Title: rplF Large ribosomal subunit protein uL6, Streptococcus pneumoniae [B8ZKP5]

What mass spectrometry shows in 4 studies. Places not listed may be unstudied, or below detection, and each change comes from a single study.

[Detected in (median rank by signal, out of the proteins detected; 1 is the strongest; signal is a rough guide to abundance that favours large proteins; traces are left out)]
  cultured cells — #56 of 1100 (4 studies, 20 to 130)

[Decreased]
  cultures of Streptococcus pneumoniae strain 180-15 | RPMI with galactose vs serum | 1.6x (n=6)
  cultures of Streptococcus pneumoniae strain 180-2 | RPMI with galactose vs serum | 1.6x (n=6)